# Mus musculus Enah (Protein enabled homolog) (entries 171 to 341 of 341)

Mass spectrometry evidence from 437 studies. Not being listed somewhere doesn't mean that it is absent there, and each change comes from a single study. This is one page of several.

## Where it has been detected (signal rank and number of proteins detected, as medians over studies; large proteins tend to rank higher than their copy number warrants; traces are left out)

• N9 microglia [rank 4300 of 6300 (1 study)]

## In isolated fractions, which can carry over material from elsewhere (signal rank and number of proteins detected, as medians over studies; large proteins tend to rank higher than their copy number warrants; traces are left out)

• embryonic stem cells, nuclear extract [rank 330 of 2700 (1 study)]
• embryonic stem cells, nucleus [rank 440 of 4200 (3 studies, 290 to 980)]
• TKE2 cells, extracellular vesicles [rank 280 of 1200 (1 study)]
• cerebral cortex, synaptoneurosomes [rank 910 of 8600 (1 study)]
• hippocampus, synaptosomes [rank 800 of 6600 (2 studies, 620 to 980)]
• hippocampus, cytosol [rank 940 of 7800 (1 study)]
• cerebral cortex, synaptosomes [rank 1000 of 8100 (1 study)]
• stem cells, chromatin [rank 790 of 4300 (1 study)]
• embryonic stem cells, cytosol [rank 710 of 3300 (1 study)]
• cerebral cortex, cytosol [rank 1300 of 8200 (1 study)]
• astrocytes, culture medium [rank 860 of 3400 (1 study)]
• cancer-associated fibroblasts, culture medium [rank 860 of 3400 (1 study)]
• T-cell blasts, T-cell immunological synaptosomes [rank 870 of 3300 (1 study)]
• pluripotent stem cells, chromatin [rank 1200 of 5600 (1 study)]
• pancreas, soluble fraction [rank 1000 of 4000 (1 study)]
• brain, membranes [rank 1100 of 3900 (1 study)]
• mesothelial cells, cytosol [rank 1100 of 4200 (1 study)]
• brain, synaptoneurosomes [rank 1200 of 4300 (1 study)]
• small intestinal epithelial cells, cytosol [rank 1400 of 4900 (1 study)]
• embryonic stem cells, chromatin [rank 2000 of 7900 (1 study)]
• kidney, nuclear extract [rank 1900 of 7200 (1 study)]
• brain microvessels, microvascular fragments [rank 2200 of 9100 (1 study)]

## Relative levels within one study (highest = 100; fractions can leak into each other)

• mesangial cells 100, podocytes 40
• blastocyst 100, morula 27, 8-cell embryo 18, MII oocytes 6, down to late 1-cell embryo 3
• brain 100, kidney 50, liver 32
• brain 100, heart 83, stomach 51, large intestine 44, down to bone marrow 21
• dorsal spinal cord 100, paw skin 82, dorsal root ganglion 59, sciatic nerve 46
• fractions of neural stem cells: cytosol 100, whole 97, nucleus 37

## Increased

• activated vs naive — primary B cells from mouse lymph nodes — quantified only in Activated control (n=3)
• blastocyst vs full-grown oocyte — blastocysts from C57BL/6J female x PWK/PhJ male mice, cultured in vitro from 8-cell embryos vs full-grown oocytes of C57BL/6J female mice — 58× (n=2)
• FOXO inhibitor vs none, both with L-carnitine under mTOR inhibitor for 5 days — single pre-implantation mouse embryos — 1.7× (n=5)
• serum/LIF steady state vs 2iL ground state — mouse E14Tg2a embryonic stem cells — 1.8× (n=3)
• Bud23 knockout (Mck-Cre) vs Cre-negative littermate control — hearts of 26-day-old Bud23 fl/fl mice — quantified only in Bud23 knockout (n=3)
• heterozygous Chchd10 mutant knock-in vs wild type — heart tissue of mice — 1.7× (n=4)
• cardiac-specific Cox10 knockout vs wild type — heart of young mice — 2.4× (n=5)
• Barth syndrome model vs wild type, both given solvent — heart tissue of mice — 11× (n=3)
• AAV wild-type Rbm20 vs PBS, in wild-type mice — hearts of mice — 2.2× (n=4)
• Rbm20-R636Q homozygous (DCM) vs wild type, both given PBS — hearts of mice — 2.6× (n=4)
• Rbm20 P635L knock-in vs wild type — NP-40 soluble fraction of left ventricles of 14-17 week old mice — 1.9× (n=6)
• Rbm20 R636Q knock-in vs wild type — NP-40 soluble fraction of left ventricles of 14-17 week old mice — 1.7× (n=6)
• Rbm20 knockout vs wild type — NP-40 soluble fraction of left ventricles of 14-17 week old mice — 1.3× (n=4)
• high-fat diet-induced obesity vs chow-fed control — inguinal white adipose tissue of adult male C57BL/6J mice — 2.9× (n=5)
• postnatal day 30 vs postnatal day 1, wild type — whole lenses of postnatal day 30 C57BL/6J mice vs whole lenses of postnatal day 1 C57BL/6J mice — 1.4× (n=3)
• hepatocyte Tsc1 knockout vs wild type — livers of adult female mice after 24 h fasting — 2.3× (n=4)
• hepatocyte Tsc1 knockout with RagA GTP vs wild type — livers of adult female mice after 24 h fasting — 3.2× (n=4)
• hepatocyte-specific Atg7 knockout vs control — cytoplasmic fraction of livers from 3-month-old C57BL/6 mice — 2.4×
• HCC recurrence vs no recurrence — distant normal liver tissue of mice with hepatocellular carcinoma — 15× (n=7)
• IL-4 vs untreated — cultured primary mouse mast cells — 1.5× (n=4)
• IgE and IL-4 vs untreated — cultured primary mouse mast cells — 1.7× (n=4)
• tirapazamine-resistant subline (kept in 5 µM tirapazamine) vs parental line — mouse MH22a hepatoma cells — 1.7× (n=3)
• lean-mouse adipocyte EVs (ultracentrifugation) vs vehicle — SILAC heavy-labelled mouse MIN6 insulinoma cells — 1.7× (n=4)
• obese-mouse adipocyte EVs (ultracentrifugation) vs vehicle — SILAC heavy-labelled mouse MIN6 insulinoma cells — 1.8× (n=4)
• 4F mini-oocytes (day 21) vs in vivo fully grown oocytes — oocyte-like cells (mini-oocytes) induced in culture from mouse embryonic stem cells vs fully grown oocytes collected from ovaries of mice — 3.5× (n=3)
• 8F mini-oocytes (day 21) vs in vivo fully grown oocytes — oocyte-like cells (mini-oocytes) induced in culture from mouse embryonic stem cells vs fully grown oocytes collected from ovaries of mice — 3.4× (n=3)
• E17 vs E15.5 — polysome fraction from neocortex of CD-1 mice — quantified only in E17 (n=3)
• ERK inhibitor (24 h) vs DMSO — primary myoblasts isolated from mouse gastrocnemius muscle and expanded in culture — 8.3× (n=3)
• treated vs untreated — proximal colon of mice — 1.6× (n=8)
• Pkp2 conditional knockout vs control — right ventricle of mice — 1.3× (n=5)
• round spermatids vs late diplotene spermatocytes — sorted male germ cells from mouse testis — 58× (n=3)
• imiquimod with vehicle gel vs vehicle gel only — back skin of adult mice — 1.7× (n=6)

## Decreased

• high-fat diet vs normal chow diet — aorta arch of adult male Ldlr-/- mice — 1.9× (n=5)
• angiotensin II infusion vs saline — aorta segments of adult male Apoe-/- mice — 2.1× (n=48)
• angiotensin II infusion vs saline — aorta segments of adult male Ldlr-/- mice — 2.5× (n=48)
• high-fat diet vs regular chow diet, 6 months — aorta of Ldlr-deficient mice — 3.5× (n=4)
• LmnaG609G/G609G progeria (Mmp13+/+) vs wild type — aortic arch of 10-week-old mice (formalin-fixed, paraffin-embedded) — 1.5× (n=5)
• quizartinib (24 h) vs untreated — mouse Ba/F3 cells expressing FLT3-ITD with the insertion in the juxtamembrane domain — 2× (n=4)
• quizartinib (24 h) vs untreated — mouse Ba/F3 cells expressing FLT3-ITD with the insertion in the tyrosine kinase domain — 1.8× (n=4)
• sorafenib vs DMSO — C2C12 mouse myotubes — 1.8× (n=3)
• CD3/CD28 activation for 24 h vs non-stimulated, empty vector — primary CD4+ T cells from mice transduced with an empty vector — 3.9× (n=4)
• CD3/CD28 activation for 48 h vs non-stimulated, empty vector — primary CD4+ T cells from mice transduced with an empty vector — quantified only in Control unstimulated (n=4)
• Beng50 vs untreated, wild-type cells — cultured mouse cells with wild-type ZNG1 — 1.6× (n=4)
• Usp30 knockout vs wild type, IL-2 maintained — in vitro activated cytotoxic T lymphocytes from mouse, maintained in IL-2 — 1.8× (n=4)
• Usp30 knockout vs wild type, both restimulated with anti-CD3 for 4.5 h — in vitro activated cytotoxic T lymphocytes from mouse, maintained in IL-2 — 1.8× (n=4)
• CYLD-deficient vs wild-type, day 4 of reprogramming — mouse embryonic fibroblasts and early iPSC colonies during reprogramming with Yamanaka factors — 2× (n=3)
• day 3 vs day 0 of reprogramming, wild-type — mouse embryonic fibroblasts and early iPSC colonies during reprogramming with Yamanaka factors — 1.7× (n=3)
• Clpp knockout vs control, both with non-targeting siRNA — immortalized mouse embryonic fibroblasts — quantified only in control (n=3)
• Clpp knockout plus Lonp1 knockdown vs control — immortalized mouse embryonic fibroblasts — quantified only in control (n=3)
• epiblast-like cells (48 h differentiation) vs naive embryonic stem cells, both wild type — epiblast-like cells differentiated for 48 h from mouse J1 embryonic stem cells vs naive mouse J1 embryonic stem cells cultured in 2i/LIF — 1.6× (n=3)
• 72 h vs 0 h — mouse embryonic stem cell-derived gastruloids — 2× (n=3)
• 96 h vs 0 h — mouse embryonic stem cell-derived gastruloids — 1.7× (n=3)
• 120 h vs 0 h — mouse embryonic stem cell-derived gastruloids — 2× (n=3)
• wild-type Citrobacter rodentium infection vs uninfected — intestinal epithelial cells isolated from the colon of mice — 1.6× (n=2)
• Slc6a6 (TauT) knockout vs wild type — Lin-negative leukemia stem cells sorted from spleens of leukemic mice — 4.5× (n=5)
• osmotic stress (sucrose 450 mosm/L, 24 h) vs control medium, both Bpgm knockdown — mouse embryonic fibroblast (MEF) cells — 1.6× (n=5)
• Ndufs4 knockout vs non-targeting control — allograft tumors of mouse melanoma cells grown in C57BL/6 mice — 1.7× (n=4)
• hypoxia vs normoxia, wild type — murine T cells — 2.1× (n=4)
• Mov10l1 conditional knockout vs littermate control — testes of adult mice — 2× (n=5)

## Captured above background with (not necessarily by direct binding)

• astrocyte TurboID pull-down vs tdTomato control pull-down, both PBS-injected — streptavidin pull-downs of biotinylated proteins from cortex of adult mice with astrocyte-specific AAV expression — 4.2× (n=3)
• astrocyte TurboID pull-down vs tdTomato control pull-down, both LPS-injected — streptavidin pull-downs of biotinylated proteins from cortex of adult mice with astrocyte-specific AAV expression — 6.1× (n=3)
• astrocyte TurboID endfoot pull-down vs tdTomato control pull-down, both LPS-injected — streptavidin pull-downs of biotinylated proteins from isolated cortical blood vessels of adult mice with astrocyte-specific AAV expression — quantified only in TurboID LPS (n=3)
• PKA phospho-substrate antibody pull-down vs IgG control — anti-PKA phospho-substrate (RRXS/T) pull-downs from wild-type mouse brain — quantified only in PKA substrate IP (n=4)
• anti-gephyrin antibody 3B11 pull-down vs control IgG pull-down — pull-downs with anti-gephyrin or control binders from cortex and hippocampus lysates of adult C57BL/6J mice vs pull-downs with control IgG from cortex and hippocampus lysates of adult C57BL/6J mice — quantified only in 3B11 antibody (n=3, technical repeats)
• anti-gephyrin DARPin-hFc 27F3 pull-down vs control DARPin E3_5-hFc pull-down — pull-downs with anti-gephyrin or control binders from cortex and hippocampus lysates of adult C57BL/6J mice — quantified only in DARPin 27F3 (n=3, technical repeats)
• anti-gephyrin DARPin-hFc 27G2 pull-down vs control DARPin E3_5-hFc pull-down — pull-downs with anti-gephyrin or control binders from cortex and hippocampus lysates of adult C57BL/6J mice — quantified only in DARPin 27G2 (n=3, technical repeats)
• IRSp53-GFP pull-down vs GFP alone, both untreated — anti-GFP pull-downs from mouse CAD cells — quantified only in IRSp53 untreated (n=5)
• Homer1 turboID vs cytosolic turboID — streptavidin pull-downs of biotinylated proteins from mouse cortical neurons — 3.4× (n=2)
• Myc-BirA*-TRIM9 deltaRING pull-down vs Myc-BirA* alone — streptavidin pull-downs of biotinylated proteins from cultured mouse embryonic cortical neurons — 12× (n=2)
• Myc-BirA*-TRIM67 deltaRING pull-down vs Myc-BirA* alone — streptavidin pull-downs of biotinylated proteins from cultured mouse embryonic cortical neurons — 9.5× (n=2)
• PSD95 BioID pull-down vs luciferase BioID control — BioID streptavidin pull-downs from cultured mouse cortical neurons — 2.1× (n=3)
• ATG7(1) pull-down vs empty vector pull-down — anti-FLAG pull-downs from Atg7 knockout mouse embryonic fibroblasts — quantified only in ATG7(1) bait (n=3)
• PSD95 intrabody-TurboID vs control TurboID, wild-type mice, 1 month — biotinylated proteins captured from hippocampal CA1 pyramidal neurons of mice — 2.9× (n=4)
• PSD95 intrabody-TurboID vs control TurboID, AppNL-G-F mice, 1 month — biotinylated proteins captured from hippocampal CA1 pyramidal neurons of mice — 2.5× (n=4)
• PSD95 intrabody-TurboID vs control TurboID, wild-type mice, 6 months — biotinylated proteins captured from hippocampal CA1 pyramidal neurons of mice — 2.5× (n=4)
• PSD95 intrabody-TurboID vs control TurboID, AppNL-G-F mice, 6 months — biotinylated proteins captured from hippocampal CA1 pyramidal neurons of mice — 2.4× (n=4); this study has 2 more such comparisons
• PSD95-FLAG pull-down vs no-FLAG control — anti-FLAG pull-downs from hippocampus of P150 mice — quantified only in P150 hippocampus WT (n=3)
• BirA*-LPP proximity labelling vs BirA* alone — streptavidin pull-downs of biotinylated proteins from mouse im-PSC-C2 pancreatic fibroblasts — quantified only in LPP bait (n=3)
• BirA*-zyxin proximity labelling vs BirA* control — streptavidin pull-downs of biotinylated proteins from mouse im-PSC-C2 pancreatic fibroblasts — quantified only in Zyxin bait (n=3)
• PSD-targeted TurboID vs no TurboID — streptavidin pull-downs from somatosensory cortex of Tlx3-Cre mice (layer 5 IT neurons) — quantified only in Tlx3 PSD (n=2)
• PSD-targeted TurboID vs cytoplasmic TurboID — streptavidin pull-downs from somatosensory cortex of Tlx3-Cre mice (layer 5 IT neurons) — 2.2× (n=3)
• PSD-targeted TurboID vs no TurboID — streptavidin pull-downs from somatosensory cortex of Sim1-Cre mice (layer 5 PT neurons) — quantified only in Sim1 PSD (n=2)
• PSD-targeted TurboID vs cytoplasmic TurboID — streptavidin pull-downs from somatosensory cortex of Sim1-Cre mice (layer 5 PT neurons) — 2.2× (n=3)

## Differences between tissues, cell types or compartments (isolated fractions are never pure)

• MoVes vs small EVs — extracellular vesicles from mouse 4T1 breast cancer cells — 2× higher (n=3)
• isolated brain endothelial cells vs full brain tissue — Mus musculus — 2.6× lower (n=4)
• cerebellum vs hippocampus, males — Mus musculus synaptic membranes — 1.7× lower (n=4)
• GFP-positive interneurons vs GFP-negative cells, both sham — Mus musculus — 1.8× higher (n=6)
• cTECs vs mTECs — Mus musculus — 1.5× higher (n=3)
• distal vs proximal colon epithelium — Mus musculus — 1.5× higher (n=4)
• dorsal spinal cord vs dorsal root ganglia — Mus musculus — 1.7× higher (n=6)
• BFP-positive vs reporter-negative cells — FACS-sorted cells from mouse embryonic stem cell-derived gastruloids — 2.4× higher (n=3)
• kidney vs brain — Mus musculus — 2× lower (n=2)
• kidney vs liver, ZT7 — Mus musculus nuclear extract — quantified only in Kidney ZT7 (n=3)
• kidney vs liver, ZT10 — Mus musculus nuclear extract — quantified only in Kidney ZT10 (n=3)
• liver vs brain — Mus musculus — 3.2× lower (n=2)
• lung vs liver, ZT7 — Mus musculus nuclear extract — quantified only in Lung ZT7 (n=3)
• lung vs liver, ZT10 — Mus musculus nuclear extract — quantified only in Lung ZT10 (n=3)
• nucleus vs whole cell input — mouse neural stem cells — 2.6× lower (n=4)
• nucleus vs cytosol — mouse neural stem cells — 2.8× lower (n=4)
• TIS vs parental cell lysate — Mus musculus T-cell blasts — 7.5× higher (n=3)
• TIS vs parental cell lysate — Mus musculus T-cell blasts — 3.6× higher (n=3)

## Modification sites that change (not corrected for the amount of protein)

• S125 phosphorylation (UID1480): 0.1 Gy X-rays vs unirradiated, 24 h after irradiation — mouse IB10 embryonic stem cells — 1.8× lower (n=6)
• S144 phosphorylation (Q03173): JAK2 V617F vs wild-type JAK2, both untreated — mouse Ba/F3 pro-B cells expressing JAK2 — 1.6× higher (n=4)
• S144 phosphorylation (Q03173): EPO vs untreated, wild-type JAK2 — mouse Ba/F3 pro-B cells expressing JAK2 — 1.7× higher (n=4)
• S144 phosphorylation (Q03173): ruxolitinib and EPO vs EPO alone, wild-type JAK2 — mouse Ba/F3 pro-B cells expressing JAK2 — 6.2× lower (n=4)
• S144 phosphorylation (Q03173): MEK inhibitor vs DMSO — mouse Ba/F3 pro-B cells expressing JAK2 V617F — 3.9× lower (n=4)
• S144 phosphorylation (Q03173): 72 h of epiblast-like cell induction vs untreated — mouse embryonic stem cells (E14TG2a) differentiated towards epiblast-like cells — 5.4× lower (n=4)
• S144 phosphorylation (Q03173): etoposide (0.5 µM, 4 h) vs untreated — mouse embryonic stem cells grown in SILAC medium — 2.5× higher (n=2)
• S144 phosphorylation (Q03173): 4OHT induction of cRAF-ErT2 (2 h) vs non-induced, both with DMSO — Erk1-knockout, Erk2-null mouse embryonic stem cells expressing analogue-sensitive Erk2 Q103A and inducible cRAF-ErT2 — 1.9× higher (n=3)
• S351 phosphorylation (Q03173): 6 h of epiblast-like cell induction vs untreated — mouse embryonic stem cells (E14TG2a) differentiated towards epiblast-like cells — quantified only in 6 h (n=4)
• S351 phosphorylation (Q03173): high KCl (56 mM, 5 min) vs low KCl (5.6 mM, 5 min) — cultured hippocampal neurons from mouse embryos (DIV21) — 1.4× lower (n=4)
• S354 phosphorylation (Q03173): chronic insulin vs untreated, both insulin-stimulated — mouse 3T3-L1 adipocytes differentiated in culture — 4.2× higher (n=4)
• S354 phosphorylation (Q03173): TNF vs untreated, both insulin-stimulated — mouse 3T3-L1 adipocytes differentiated in culture — 5× higher (n=4)
• S354 phosphorylation (Q03173): dexamethasone vs untreated, both unstimulated — mouse 3T3-L1 adipocytes differentiated in culture — 4.4× lower (n=4)
• S354 phosphorylation (Q03173): TNF vs untreated, both unstimulated — mouse 3T3-L1 adipocytes differentiated in culture — 2.4× higher (n=4)
• S355 phosphorylation (Q03173): chronic insulin vs untreated, both insulin-stimulated — mouse 3T3-L1 adipocytes differentiated in culture — 2.5× higher (n=4)
• S355 phosphorylation (Q03173): TNF vs untreated, both insulin-stimulated — mouse 3T3-L1 adipocytes differentiated in culture — 2.5× higher (n=4)
• S355 phosphorylation (Q03173): TNF vs untreated, both unstimulated — mouse 3T3-L1 adipocytes differentiated in culture — 2.3× higher (n=4)
• S637 phosphorylation (Q03173): 450 mOsm/l medium vs 350 mOsm/l control, both at 37 °C — quiescent primary lung fibroblasts from mice, grown to confluence in culture — 1.7× higher (n=2)
• S740 phosphorylation (Q03173): chronic insulin vs untreated, both insulin-stimulated — mouse 3T3-L1 adipocytes differentiated in culture — 2× higher (n=4)
• S740 phosphorylation (Q03173): TNF vs untreated, both insulin-stimulated — mouse 3T3-L1 adipocytes differentiated in culture — 2× higher (n=4)
• S740 phosphorylation (Q03173): TNF vs untreated, both unstimulated — mouse 3T3-L1 adipocytes differentiated in culture — 2.1× higher (n=4)
• S740 phosphorylation (Q03173): JAK2 V617F vs wild-type JAK2, both untreated — mouse Ba/F3 pro-B cells expressing JAK2 — 1.7× lower (n=4)
• S740 phosphorylation (Q03173): ruxolitinib and EPO vs EPO alone, wild-type JAK2 — mouse Ba/F3 pro-B cells expressing JAK2 — 1.7× higher (n=4)
• S740 phosphorylation (Q03173): Ybx1 shRNA knockdown vs non-targeting shRNA — mouse Ba/F3 pro-B cells expressing JAK2 V617F — quantified only in Ybx1 knockdown (n=4)
• S740 phosphorylation (Q03173): HBSS starvation (1 h) vs fed DMEM, in ULK1-re-expressing cells — ULK1/ULK2 double knockout mouse embryonic fibroblasts — 1.6× higher (n=5)
• S740 phosphorylation (Q03173): 72 h of epiblast-like cell induction vs untreated — mouse embryonic stem cells (E14TG2a) differentiated towards epiblast-like cells — 3.8× lower (n=4)
• S740 phosphorylation (Q03173): Fgfr2 lacking exon 18 overexpression vs GFP — mouse NMuMG mammary epithelial cells stably expressing the indicated construct — 1.6× lower (n=4)
• S740 phosphorylation (Q03173): Fgfr2 lacking exon 18 vs full-length Fgfr2 — mouse NMuMG mammary epithelial cells stably expressing the indicated construct — 2× lower (n=4)
• S755 phosphorylation (Q03173): high KCl (56 mM, 5 min) vs low KCl (5.6 mM, 5 min) — cultured hippocampal neurons from mouse embryos (DIV21) — 1.7× higher (n=4)
• T359 phosphorylation (Q03173): high KCl (56 mM, 5 min) vs low KCl (5.6 mM, 5 min) — cultured hippocampal neurons from mouse embryos (DIV21) — 1.4× lower (n=4)
• T696 phosphorylation (Q03173): TrkC D240A;D242A knock-in vs wild type — cortex of 4-6 week-old mice — 1.4× higher (n=4)
• T721 phosphorylation (Q03173): BCNU and auranofin (2 h) vs untreated, both stimulated with insulin — 3T3-L1 adipocytes differentiated in culture from fibroblasts — 2.6× lower (n=4)
• T721 phosphorylation (Q03173): chronic insulin vs untreated, both insulin-stimulated — mouse 3T3-L1 adipocytes differentiated in culture — 3.5× higher (n=4)
• T721 phosphorylation (Q03173): TNF vs untreated, both insulin-stimulated — mouse 3T3-L1 adipocytes differentiated in culture — 2.8× higher (n=4)
• T721 phosphorylation (Q03173): dexamethasone vs untreated, both unstimulated — mouse 3T3-L1 adipocytes differentiated in culture — 3.8× lower (n=4)
• T721 phosphorylation (Q03173): TNF vs untreated, both unstimulated — mouse 3T3-L1 adipocytes differentiated in culture — 2.3× higher (n=4)
• T721 phosphorylation (Q03173): 30 min of epiblast-like cell induction vs untreated — mouse embryonic stem cells (E14TG2a) differentiated towards epiblast-like cells — 4.6× lower (n=4)
• T721 phosphorylation (Q03173): 72 h of epiblast-like cell induction vs untreated — mouse embryonic stem cells (E14TG2a) differentiated towards epiblast-like cells — 4.3× lower (n=4)
• T721 phosphorylation (Q03173): enalapril and metoprolol vs saline, in sham-operated mice — left ventricle tissue of adult mice — 2.6× higher (n=6)
• T721 phosphorylation (Q03173): Fgfr2 lacking exon 18 vs full-length Fgfr2 — mouse NMuMG mammary epithelial cells stably expressing the indicated construct — 1.6× lower (n=4)
• T732 phosphorylation (Q03173): 4OHT induction of cRAF-ErT2 (2 h) vs non-induced, both with DMSO — Erk1-knockout, Erk2-null mouse embryonic stem cells expressing analogue-sensitive Erk2 Q103A and inducible cRAF-ErT2 — 2× higher (n=3)